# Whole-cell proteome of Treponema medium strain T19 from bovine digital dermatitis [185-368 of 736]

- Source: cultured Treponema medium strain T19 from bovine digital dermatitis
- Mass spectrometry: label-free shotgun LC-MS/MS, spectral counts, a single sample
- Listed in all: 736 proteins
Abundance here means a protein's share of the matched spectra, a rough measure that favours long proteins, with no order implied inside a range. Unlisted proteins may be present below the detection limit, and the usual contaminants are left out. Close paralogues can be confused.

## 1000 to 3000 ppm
cheA (Chemotaxis protein CheA); cheB (Protein-glutamate methylesterase/protein-glutamine glutaminase); dnaJ (Chaperone protein DnaJ); FUT82_01155 (Methyl-accepting chemotaxis protein); FUT82_03415 (CoA transferase subunit A); gctB (CoA-transferase subunit beta); glyQS (Glycine--tRNA ligase); groES (Co-chaperonin GroES); hgdB ((R)-2-hydroxyglutaryl-CoA dehydratase subunit beta); HMPREF9195_00100 (Flavodoxin).
HMPREF9195_00102 (OmpA-like domain-containing protein); HMPREF9195_00215 (AMP-dependent synthetase/ligase domain-containing protein); HMPREF9195_00216 (Topo IIA-type catalytic domain-containing protein); HMPREF9195_00228 (Methyl-accepting chemotaxis protein); HMPREF9195_00291 (M18 family aminopeptidase); HMPREF9195_00322 (RNA-binding protein KhpB N-terminal domain-containing protein); HMPREF9195_00323 (FliA/WhiG family RNA polymerase sigma factor); HMPREF9195_00355 (Alpha-1,4 glucan phosphorylase); HMPREF9195_00394 (phenylalanine--tRNA ligase); HMPREF9195_00401 (SSD domain-containing protein).
HMPREF9195_00437 (Zn-dependent protease); HMPREF9195_00459 (Carbamoyltransferase YgeW); HMPREF9195_00485 (Glycine reductase complex component B subunit gamma); HMPREF9195_00557 (Methyl-accepting chemotaxis protein); HMPREF9195_00594 (Ferritin/DPS domain-containing protein); HMPREF9195_00595 (C-terminal processing peptidase); HMPREF9195_00683 (Adenosine deaminase domain-containing protein); HMPREF9195_00819 (Phospholipid/glycerol acyltransferase domain-containing protein); HMPREF9195_00840 (Uncharacterized protein); HMPREF9195_00896 (Thioredoxin-like fold domain-containing protein).
HMPREF9195_00923 (Oxaloacetate decarboxylase alpha subunit); HMPREF9195_01031 (Flavodoxin); HMPREF9195_01050 (Tetratricopeptide repeat protein); HMPREF9195_01052 (Restriction endonuclease type IV Mrr domain-containing protein); HMPREF9195_01095 (Hydrophobe/amphiphile efflux-1 (HAE1) family RND transporter); HMPREF9195_01176 (Thioredoxin); HMPREF9195_01200 (Ribose/galactose/methyl galactoside import ATP-binding protein); HMPREF9195_01201 (Methyl-galactoside transport system permease); HMPREF9195_01270 (Oligopeptide/dipeptide ABC transporter, ATP-binding protein domain); HMPREF9195_01286 (Uncharacterized protein).
HMPREF9195_01313 (Probable transcriptional regulatory protein HMPREF9195_01313); HMPREF9195_01346 (Outer membrane protein); HMPREF9195_01371 (Transposase IS4-like domain-containing protein); HMPREF9195_01413 (AMP-dependent synthetase/ligase domain-containing protein); HMPREF9195_01423 (Band 7 domain-containing protein); HMPREF9195_01435 (ATPase BadF/BadG/BcrA/BcrD type domain-containing protein); HMPREF9195_01443 (BON domain-containing protein); HMPREF9195_01450 (Tetratricopeptide repeat protein); HMPREF9195_01483 (Cyclic nucleotide-binding domain-containing protein); HMPREF9195_01499 (Uncharacterized protein).
HMPREF9195_01507 (DNA-directed RNA polymerase subunit delta); HMPREF9195_01569 (Flagellar motor switch protein FliN); HMPREF9195_01607 (Diaminopropionate ammonia-lyase); HMPREF9195_01617 (Uncharacterized protein); HMPREF9195_01707 (Rhodanese domain-containing protein); HMPREF9195_01777 (DEAD box helicase DbpA/CsdA RNA-binding domain-containing protein); HMPREF9195_01806 (AbgT transporter); HMPREF9195_01828 (DUF2225 domain-containing protein); HMPREF9195_01844 (Guanylate cyclase domain-containing protein); HMPREF9195_01910 (RelA/SpoT family protein).
HMPREF9195_01926 (Dipeptidase); HMPREF9195_01936 (PPM-type phosphatase domain-containing protein); HMPREF9195_02030 (Dihydropyrimidinase); HMPREF9195_02079 (ABC transporter domain-containing protein); HMPREF9195_02134 (TRAP transporter solute receptor, DctP family); HMPREF9195_02241 (FTR1 family protein); HMPREF9195_02249 (Flagellar motor switch protein FliG); HMPREF9195_02250 (Flagellar assembly protein FliH); HMPREF9195_02266 (HTH cro/C1-type domain-containing protein); HMPREF9195_02293 (Protein HflK).
HMPREF9195_02351 (TAXI family TRAP transporter solute receptor); hslU (ATP-dependent protease ATPase subunit HslU); tpd (34 kDa membrane antigen); ycjV (Putative sugar transporter subunit: ATP-binding component of ABC superfamily transporter); ydbK (Putative 2-oxoacid-flavodoxin fused oxidoreductase:conserved protein 4Fe-4S cluster binding protein).

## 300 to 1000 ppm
aepX (phosphoenolpyruvate mutase); deoD (Uridine phosphorylase); fliN (Flagellar motor switch protein FliN); ftsA (Cell division protein FtsA); FUT82_03550 (Flagellar filament outer layer protein FlaA); FUT82_14435 (Uncharacterized protein); FUT82_14470 (Methyl-accepting chemotaxis protein); glgA (Glycogen synthase); HMPREF9195_00031 (Methyl-accepting transducer domain-containing protein); HMPREF9195_00058 (HEAT repeat domain-containing protein); HMPREF9195_00081 (Ribosomal subunit interface protein).
HMPREF9195_00082 (Methyl-accepting chemotaxis protein); HMPREF9195_00115 (Selenium metabolism protein YedF); HMPREF9195_00119 (ABC transporter domain-containing protein); HMPREF9195_00170 (Uncharacterized protein); HMPREF9195_00172 (2-dehydro-3-deoxyphosphogluconate aldolase/4-hydroxy-2-oxoglutarate aldolase); HMPREF9195_00177 (Lipoprotein); HMPREF9195_00181 (Magnesium transporter MgtE); HMPREF9195_00226 (V-type ATP synthase subunit I); HMPREF9195_00245 (PDZ domain-containing protein); HMPREF9195_00247 (Methyl-accepting chemotaxis protein); HMPREF9195_00256 (Butyryl-CoA:acetate CoA-transferase).
HMPREF9195_00262 (Soluble ligand binding domain-containing protein); HMPREF9195_00283 (Pleiotropic regulatory protein); HMPREF9195_00319 (Nicotinate phosphoribosyltransferase); HMPREF9195_00326 (Helicase HerA-like C-terminal domain-containing protein); HMPREF9195_00348 (Phosphoribosyltransferase domain-containing protein); HMPREF9195_00358 (Lipoprotein); HMPREF9195_00396 (Restriction endonuclease type IV Mrr domain-containing protein); HMPREF9195_00436 (Metalloprotease TldD/E C-terminal domain-containing protein); HMPREF9195_00445 (3-oxoacyl-[acyl-carrier-protein] synthase 2); HMPREF9195_00446 (3-oxoacyl-[acyl-carrier-protein] reductase); HMPREF9195_00452 (Malonyl CoA-acyl carrier protein transacylase).
HMPREF9195_00465 (FMN-binding domain-containing protein); HMPREF9195_00519 (sn-glycerol-3-phosphate transport system permease protein UgpE); HMPREF9195_00576 (Aspartyl/glutamyl-tRNA(Asn/Gln) amidotransferase, B subunit); HMPREF9195_00629 (DUF4139 domain-containing protein); HMPREF9195_00632 (Molybdate ABC transporter, periplasmic molybdate-binding protein); HMPREF9195_00644 (LysM domain-containing protein); HMPREF9195_00689 (diguanylate cyclase); HMPREF9195_00692 (Uncharacterized protein); HMPREF9195_00828 (Oligopeptidase F); HMPREF9195_00837 (Anti-sigma factor antagonist); HMPREF9195_00859 (Competence protein ComEA helix-hairpin-helix repeat region).
HMPREF9195_00863 (Selenium-dependent molybdenum hydroxylase 1); HMPREF9195_00874 (Uncharacterized protein); HMPREF9195_00887 (SPOR domain-containing protein); HMPREF9195_00888 (Uncharacterized protein); HMPREF9195_00890 (ribose-phosphate diphosphokinase); HMPREF9195_00928 (Nitroreductase domain-containing protein); HMPREF9195_00934 (Lipoprotein); HMPREF9195_00935 (Outer membrane protein beta-barrel domain-containing protein); HMPREF9195_00955 (HD-GYP domain-containing protein); HMPREF9195_01096 (Hydrophobe/amphiphile efflux-1 (HAE1) family RND transporter); HMPREF9195_01153 (C4-dicarboxylate anaerobic carrier).
HMPREF9195_01174 (Conjugal transfer protein); HMPREF9195_01179 (FeS assembly protein SufD); HMPREF9195_01181 (FeS assembly ATPase SufC); HMPREF9195_01190 (ABC transporter domain-containing protein); HMPREF9195_01202 (SSD domain-containing protein); HMPREF9195_01246 (PilZ domain-containing protein); HMPREF9195_01267 (ABC transmembrane type-1 domain-containing protein); HMPREF9195_01319 (Lipoprotein); HMPREF9195_01402 (Hydrolyase, tartrate beta subunit/fumarate domain-containing protein, Fe-S type); HMPREF9195_01454 (Flavodoxin-like domain-containing protein); HMPREF9195_01537 (Flagellar Assembly Protein A N-terminal region domain-containing protein).
HMPREF9195_01538 (CobQ/CobB/MinD/ParA nucleotide binding domain-containing protein); HMPREF9195_01567 (Flagellar protein FliL); HMPREF9195_01568 (Flagellar motor switch protein FliM); HMPREF9195_01598 (Tetratricopeptide repeat protein); HMPREF9195_01675 (Xaa-Pro aminopeptidase); HMPREF9195_01691 (Galactokinase); HMPREF9195_01701 (Solute-binding protein family 5 domain-containing protein); HMPREF9195_01703 (PPM-type phosphatase domain-containing protein); HMPREF9195_01751 (Ankyrin repeat protein); HMPREF9195_01818 (VWFA domain-containing protein); HMPREF9195_01865 (EF-hand domain-containing protein).
HMPREF9195_01883 (DegT/DnrJ/EryC1/StrS aminotransferase); HMPREF9195_01884 (Chemotaxis protein CheW); HMPREF9195_01888 (Outer membrane protein beta-barrel domain-containing protein); HMPREF9195_01938 (Histidine kinase/HSP90-like ATPase domain-containing protein); HMPREF9195_01962 (DUF4954 domain-containing protein); HMPREF9195_01977 (Single-stranded DNA-binding protein); HMPREF9195_01993 (Uncharacterized protein); HMPREF9195_01999 (Uncharacterized protein); HMPREF9195_02018 (OmpA-like domain-containing protein); HMPREF9195_02068 (SPFH domain-containing protein); HMPREF9195_02069 (TFIIB-type zinc ribbon-containing protein).
HMPREF9195_02080 (ABC3 transporter permease C-terminal domain-containing protein); HMPREF9195_02081 (ABC3 transporter permease protein domain-containing protein); HMPREF9195_02101 (Integration host factor subunit beta); HMPREF9195_02121 (Thioredoxin reductase); HMPREF9195_02129 (Maltodextrin-binding protein); HMPREF9195_02135 (Lipoprotein); HMPREF9195_02176 (Late competence development protein ComFB); HMPREF9195_02196 (AMP-dependent synthetase/ligase domain-containing protein); HMPREF9195_02248 (Flagellar M-ring protein FliF); HMPREF9195_02292 (Protein HflC); htpG (Chaperone protein HtpG).
map (Methionine aminopeptidase); mreB (Cell shape-determining protein MreB); oppD (ABC transporter ATP-binding protein); prs (ribose-phosphate diphosphokinase); rplK (Large ribosomal subunit protein uL11); rpsA (Cytidylate kinase); rpsQ (Small ribosomal subunit protein uS17); TPE_2205 (Flagellin); TPE_2363 (exo-alpha-sialidase); TPHV1_420003 (Glycosyltransferase, group 1 family protein).